== ktrA Ktr system potassium uptake protein A, Bacillus subtilis [O32080] ==

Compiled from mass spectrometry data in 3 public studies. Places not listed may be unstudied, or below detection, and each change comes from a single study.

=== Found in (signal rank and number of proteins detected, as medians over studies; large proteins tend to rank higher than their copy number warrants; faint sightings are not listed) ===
* cultured cells: no. 950 of 1900 (2 studies, 860 to 1000)

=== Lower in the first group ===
* 3% ethanol (60 min) vs untreated, in stressosome deletion strain [Bacillus subtilis PY79 cells with clean deletion of rsbRA-rsbS and all other stressosome components]: quantified only in Deletion untreated (n=3)
* 3% ethanol (60 min) vs untreated, in rsbRA/rsbS stop-codon strain [Bacillus subtilis PY79 cells with stop codons in rsbRA and rsbS and deletion of other stressosome components]: quantified only in Stop untreated (n=3)
* 30 min at 54 °C vs before heat shock, wild type [Bacillus subtilis cultures grown in LB medium at 37 °C]: 5.5x (n=3)